usp5 (Ubiquitin carboxyl-terminal hydrolase) in Xenopus tropicalis

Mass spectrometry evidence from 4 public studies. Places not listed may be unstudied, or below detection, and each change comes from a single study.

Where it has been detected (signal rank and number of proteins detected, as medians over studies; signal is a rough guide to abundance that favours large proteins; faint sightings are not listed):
- embryo  rank 140 of 1900 (1 study)
- back skin  rank 160 of 2100 (1 study)
- toe tip  rank 180 of 2300 (1 study)
- toe tip with claw  rank 220 of 2100 (1 study)
- stratum corneum  rank 200 of 290 (1 study)

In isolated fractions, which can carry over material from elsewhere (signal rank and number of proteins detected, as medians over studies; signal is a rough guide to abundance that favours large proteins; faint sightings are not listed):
- skin, stratum corneum  rank 210 of 1200 (1 study)